CASP14 – Caspase-14 in Homo sapiens [P31944]

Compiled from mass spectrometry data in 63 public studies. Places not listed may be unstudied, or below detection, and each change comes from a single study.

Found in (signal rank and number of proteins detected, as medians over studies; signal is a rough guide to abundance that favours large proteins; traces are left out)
sweat — rank 6 of 920 (2 studies)
stratum corneum — rank 20 of 1800 (2 studies, 13 to 27)
skin organoid epidermis — rank 69 of 7100 (1 study)
skin epidermis — rank 14 of 240 (1 study)
epidermis of skin equivalent — rank 59 of 3700 (1 study)
epidermis — rank 52 of 1400 (6 studies, 8 to 370)
organotypic epidermis — rank 230 of 6700 (1 study)
skin — rank 140 of 1800 (16 studies, middle half 110 to 180)
skin dermal-epidermal junction — rank 120 of 920 (1 study)
dermal interstitial fluid — rank 160 of 1300 (1 study)
tumor interstitial fluid — rank 200 of 1400 (2 studies, 98 to 300)
anus — rank 360 of 2600 (1 study)
epidermal keratinocytes — rank 370 of 2600 (2 studies, 310 to 430)
vagina (microbial community with Homo sapiens) — rank 180 of 520 (1 study)
exhaled breath condensate — rank 140 of 270 (1 study)
ocular surface — rank 410 of 1600 (1 study)
wound fluid — rank 290 of 750 (1 study)
OECM-1 cells — rank 900 of 6700 (1 study)
outer foreskin — rank 290 of 600 (1 study)
inner foreskin — rank 300 of 580 (1 study)
buccal epithelial cells — rank 270 of 440 (1 study)
municipal wastewater influent (microbial community with Homo sapiens) — rank 1300 of 9000 (1 study)
melanoma — rank 1100 of 6100 (2 studies, 660 to 1600)
melanoma tumor — rank 970 of 2700 (1 study)
saliva — rank 640 of 970 (4 studies, 250 to 830)
head and neck squamous cell carcinoma tumor — rank 2200 of 9200 (1 study)
dental plaque (microbial community with Homo sapiens) — rank 1200 of 2500 (1 study)
sputum — rank 1100 of 2000 (1 study)
keratinocytes — rank 1600 of 4000 (3 studies, 1500 to 3200)
A431 cells — rank 2500 of 4400 (1 study)
HaCaT cells — rank 2500 of 3900 (3 studies, 890 to 6400)

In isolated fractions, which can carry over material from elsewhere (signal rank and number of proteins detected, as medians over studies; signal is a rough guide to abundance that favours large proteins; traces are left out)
skin, amyloid fibril extract — rank 120 of 1900 (1 study)
skin, cellular extract — rank 120 of 1500 (1 study)
salivary pellicle, 3-min pellicle — rank 120 of 440 (1 study)
skin, soluble ECM extract — rank 170 of 700 (1 study)

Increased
skin tape strips from adults with moderate-to-severe atopic dermatitis, abrocitinib arm | abrocitinib 4 weeks vs before treatment, lesional skin | 2.7-fold (n=11)
sputum of people with cystic fibrosis | ELX/TEZ/IVA treatment vs baseline before treatment | 2.1-fold (n=23)

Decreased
laser-microdissected inner epidermis (excluding stratum corneum) of human skin biopsies | lesional vs non-lesional skin of psoriasis patients | 1.9-fold (n=8)
laser-microdissected inner epidermis (excluding stratum corneum) of human skin biopsies | lesional psoriasis skin vs healthy control skin | 2.1-fold (n=8)
full-thickness skin biopsies from leg wounds of healthy older adults | 2 days after wounding vs 1 day after wounding | 1.6-fold (n=14)
full-thickness skin biopsies from leg wounds of healthy older adults | 7 days after wounding vs 1 day after wounding | 1.7-fold (n=14)

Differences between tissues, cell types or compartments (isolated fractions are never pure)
Homo sapiens | red blood cells vs dermal interstitial fluid | 18-fold lower (n=5)